== Chlorocebus sabaeus BLVRB Biliverdin reductase B ==

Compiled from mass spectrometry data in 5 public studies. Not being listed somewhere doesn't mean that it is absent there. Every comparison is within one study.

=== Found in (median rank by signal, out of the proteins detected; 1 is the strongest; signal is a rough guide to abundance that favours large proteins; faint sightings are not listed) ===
- Vero E6 cells (Chlorocebus sabaeus with Severe acute respiratory syndrome coronavirus 2); #690 of 3400 (4 studies, 530 to 3000)
- COS-7 cells; #2800 of 7900 (1 study)
- Vero E6 cells; #2900 of 6100 (1 study)